# PSME2 – Proteasome activator complex subunit 2, Salmo salar [B5X6E1]

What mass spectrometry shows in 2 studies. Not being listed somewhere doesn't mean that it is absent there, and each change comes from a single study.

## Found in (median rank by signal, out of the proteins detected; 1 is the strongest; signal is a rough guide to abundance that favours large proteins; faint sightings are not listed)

pituitary gland — no. 720 of 9400 (1 study)
skin mucus — no. 500 of 860 (1 study)
telencephalon — no. 2000 of 9700 (1 study)
medulla oblongata — no. 2300 of 9100 (1 study)
cerebellum — no. 2500 of 9300 (1 study)
optic tectum — no. 2600 of 9400 (1 study)